Title: I79_022054 (Far upstream element-binding protein 3) in Cricetulus griseus [G3IEA9]

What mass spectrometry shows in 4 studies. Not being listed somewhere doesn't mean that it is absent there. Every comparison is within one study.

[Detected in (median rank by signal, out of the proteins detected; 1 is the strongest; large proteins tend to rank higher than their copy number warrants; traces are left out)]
- CHO-K1GS cells  rank 440 of 4700 (1 study)
- CHO-K1 cells  rank 1100 of 4400 (3 studies, 620 to 1200)

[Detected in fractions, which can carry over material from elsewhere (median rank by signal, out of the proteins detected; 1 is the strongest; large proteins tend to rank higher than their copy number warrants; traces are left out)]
- CHO cells, subcellular fractions pooled  rank 750 of 4600 (1 study)